**STOML2 – Stomatin like 2 in Chlorocebus sabaeus [A0A0D9RD34]**

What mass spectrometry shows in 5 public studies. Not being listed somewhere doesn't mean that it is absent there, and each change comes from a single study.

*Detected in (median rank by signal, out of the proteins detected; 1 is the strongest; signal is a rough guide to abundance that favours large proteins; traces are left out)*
COS-7 cells	rank 290 of 7900 (1 study)
Vero E6 cells (Chlorocebus sabaeus with Severe acute respiratory syndrome coronavirus 2)	rank 590 of 4300 (4 studies, 410 to 3300)
Vero E6 cells	rank 2400 of 5100 (2 studies, 1400 to 3400)